== Rattus norvegicus Ganab Glucosidase II alpha subunit [D3ZAN3] ==

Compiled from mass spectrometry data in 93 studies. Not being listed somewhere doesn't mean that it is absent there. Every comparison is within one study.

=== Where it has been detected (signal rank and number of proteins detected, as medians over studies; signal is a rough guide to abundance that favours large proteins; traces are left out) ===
cardiomyocyte-neuron co-culture  rank 51 of 2500 (1 study)
R28 cells  rank 89 of 4200 (1 study)
RCS cells  rank 92 of 3400 (1 study)
ovary  rank 87 of 2400 (1 study)
prostate  rank 110 of 3900 (1 study)
Sertoli cells  rank 120 of 4400 (1 study)
cardiac fibroblasts  rank 110 of 2800 (1 study)
INS-1E cells  rank 220 of 6300 (2 studies, 110 to 340)
spermatids  rank 190 of 4200 (1 study)
spermatocytes  rank 200 of 4300 (1 study)
INS-1 cells  rank 220 of 5000 (1 study)
thymus  rank 200 of 3800 (1 study)
bone marrow mesenchymal stromal cells  rank 300 of 7300 (1 study)
submandibular gland  rank 270 of 4700 (1 study)
astrocytes  rank 210 of 2200 (2 studies, 100 to 310)
heart primordium  rank 380 of 7200 (1 study)
cochlea  rank 220 of 2000 (1 study)
cultured neuronal cells  rank 460 of 6300 (1 study)
cardiomyocytes  rank 380 of 4200 (2 studies, 200 to 570)
primitive heart tube  rank 500 of 7100 (1 study)
cortical neurons  rank 350 of 3300 (2 studies, 270 to 430)
lung  rank 550 of 7600 (2 studies, 410 to 700)
C6 cells  rank 190 of 770 (1 study)
glomerulus  rank 570 of 6200 (1 study)
medial prefrontal cortex  rank 480 of 4500 (1 study)
liver  rank 460 of 3500 (9 studies, middle half 370 to 710)
medial amygdala  rank 530 of 4500 (1 study)
kidney  rank 660 of 6200 (4 studies, 280 to 940)
urine  rank 370 of 1900 (1 study)
frontal cortex  rank 680 of 5800 (2 studies, 600 to 750)
visual cortex  rank 390 of 1900 (1 study)
kidney tubules  rank 700 of 5900 (1 study)
colon  rank 390 of 1800 (1 study)
neurointermediate lobe of pituitary  rank 800 of 7400 (2 studies, 780 to 820)
left atrium  rank 700 of 5600 (1 study)
hippocampus  rank 620 of 4400 (9 studies, middle half 530 to 880)
primary hepatocytes  rank 450 of 2200 (1 study)
nucleus accumbens  rank 740 of 5900 (2 studies, 640 to 840)
trigeminal ganglion  rank 680 of 4800 (1 study)
neocortex  rank 560 of 3300 (1 study)
atrial cardiomyocytes  rank 650 of 4400 (1 study)
spinal cord  rank 810 of 6700 (2 studies, 760 to 860)
right atrium  rank 750 of 5700 (1 study)
retina  rank 200 of 350 (1 study)
PC12 cells  rank 660 of 3700 (2 studies, 450 to 870)
oligodendrocyte precursor cells  rank 630 of 3400 (1 study)
testis  rank 720 of 4400 (2 studies, 600 to 840)
left ventricle  rank 880 of 5400 (1 study)
right ventricle  rank 970 of 5300 (1 study)
skin  rank 370 of 780 (1 study)
brain  rank 800 of 3300 (5 studies, 610 to 1000)
bronchoalveolar lavage fluid  rank 460 of 1100 (1 study)
cerebral cortex  rank 1100 of 3900 (1 study)
blood  rank 710 of 1400 (1 study)
NR8383 cells  rank 1500 of 6000 (1 study)
skeletal muscle  rank 1100 of 3400 (1 study)
spinal dorsal horn  rank 810 of 1700 (1 study)
heart  rank 1300 of 4300 (8 studies, middle half 940 to 1500)
liver microtissues  rank 610 of 880 (1 study)
heart left ventricle  rank 1300 of 3300 (4 studies, 1200 to 1500)
cerebellum molecular layer  rank 1700 of 5100 (1 study)
biotube graft  rank 1000 of 1600 (1 study)
cerebellar white matter  rank 1900 of 4900 (1 study)

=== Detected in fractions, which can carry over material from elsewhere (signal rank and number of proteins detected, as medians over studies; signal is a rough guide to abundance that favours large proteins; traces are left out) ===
INS-1E cells, membranes  rank 41 of 9300 (1 study)
cardiomyocytes, membranes and myofilaments  rank 43 of 1500 (1 study)
INS-1E cells, nucleus  rank 480 of 9300 (1 study)
liver, microsomes  rank 410 of 5400 (1 study)
hippocampus, synaptosomes  rank 280 of 2100 (1 study)
L6 myoblasts, membranes  rank 490 of 6200 (1 study)
frontal cortex, synaptosomes  rank 600 of 6700 (1 study)
hippocampus, synaptoneurosomes  rank 490 of 3800 (1 study)
brain, synaptic vesicles  rank 740 of 3200 (1 study)
INS-1E cells, cytoplasm  rank 1800 of 6800 (1 study)

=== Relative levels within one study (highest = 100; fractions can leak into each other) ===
kidney 100, testis 84, lung 70, skeletal muscle 36
fractions of INS-1E cells: membranes 100, whole 52, nucleus 25, cytoplasm 2

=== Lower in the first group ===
rat INS-1E insulinoma cells; thapsigargin 200 nM (16 h) vs untreated: 2.1-fold (n=2)
rat INS-1E insulinoma cells; thapsigargin 200 nM (24 h) vs untreated: 2.2-fold (n=2)
membrane-enriched fraction of rat L6 myoblast cell line differentiated into myotubes; 7-day myotubes vs undifferentiated myoblasts: 1.3-fold (n=3)

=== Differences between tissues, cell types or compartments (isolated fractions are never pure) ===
Rattus norvegicus brain; synaptic vesicle fraction vs synaptosome fraction: 1.7-fold lower (n=3)
Rattus norvegicus; C6 glioma cells vs astrocytes: 1.7-fold higher (n=11)
Rattus norvegicus; cardiac fibroblasts vs cardiomyocytes: 1.5-fold higher (n=3)
femoral bone tissue of rats; defect callus with scaffold vs contralateral bone, diabetic rats, 21 days: 1.4-fold lower (n=4)
Rattus norvegicus INS-1E cells; cytoplasm vs total lysate: 27-fold lower (n=3)
Rattus norvegicus INS-1E cells; membrane fraction vs total lysate: 1.6-fold higher (n=3)
Rattus norvegicus INS-1E cells; nucleus vs total lysate: 2.1-fold lower (n=3)
Rattus norvegicus; lung vs kidney: 1.5-fold lower (n=4)
Rattus norvegicus; leg muscle vs kidney: 2.6-fold lower (n=4)